Title: Danio rerio mrps25 – Small ribosomal subunit protein mS25 [Q567W4]

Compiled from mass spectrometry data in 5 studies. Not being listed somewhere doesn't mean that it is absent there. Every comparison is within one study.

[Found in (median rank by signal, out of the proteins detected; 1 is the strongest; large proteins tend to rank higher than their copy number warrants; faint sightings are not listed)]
PAC2 cells: rank 2600 of 6400 (1 study)
embryo: rank 2100 of 3800 (1 study)
larval trunk: rank 2600 of 5700 (1 study)
ventricle: rank 2600 of 5000 (1 study)
liver: rank 2900 of 5200 (1 study)
atrium: rank 3000 of 5300 (1 study)

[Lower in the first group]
zebrafish PAC2 embryonic cell line cultured cells | day 28 (late stationary phase) vs day 4 (early exponential phase) | 1.9x (n=3)
zebrafish PAC2 embryonic cell line cultured cells | day 18 (early stationary phase) vs day 7 (mid-exponential phase) | 2.1x (n=3)